Title: 6-phosphogluconate dehydrogenase NAD-binding (Amuc_1944), Akkermansia muciniphila

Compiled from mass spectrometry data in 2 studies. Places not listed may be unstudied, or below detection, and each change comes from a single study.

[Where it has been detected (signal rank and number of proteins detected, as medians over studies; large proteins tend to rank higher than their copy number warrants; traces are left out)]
cultured cells [#990 of 1500 (1 study)]

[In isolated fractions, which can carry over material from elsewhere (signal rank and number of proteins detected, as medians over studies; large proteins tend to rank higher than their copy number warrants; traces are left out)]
cultured cells, extracellular vesicles [#260 of 1200 (1 study)]

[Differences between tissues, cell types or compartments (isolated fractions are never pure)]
secreted fractions of Akkermansia muciniphila culture medium | extracellular vesicles vs EV-free supernatant | 4.8× higher (n=3)